## tuf Elongation factor Tu, Mycobacterium tuberculosis [P9WNN1]

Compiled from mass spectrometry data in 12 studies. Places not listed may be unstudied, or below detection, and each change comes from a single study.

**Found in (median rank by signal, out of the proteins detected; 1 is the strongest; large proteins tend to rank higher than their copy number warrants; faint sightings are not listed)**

- cultured cells — #4 of 2000 (11 studies, middle half 2 to 9)

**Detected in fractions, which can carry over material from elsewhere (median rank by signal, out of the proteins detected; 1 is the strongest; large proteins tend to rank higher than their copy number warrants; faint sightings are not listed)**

- cultured cells, culture medium — #23 of 760 (2 studies, 4 to 42)

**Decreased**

- culture filtrate of Mycobacterium tuberculosis clinical isolate S169 cultures; acid stress pH 4.5 vs pH 6.5: 7.2× (n=3)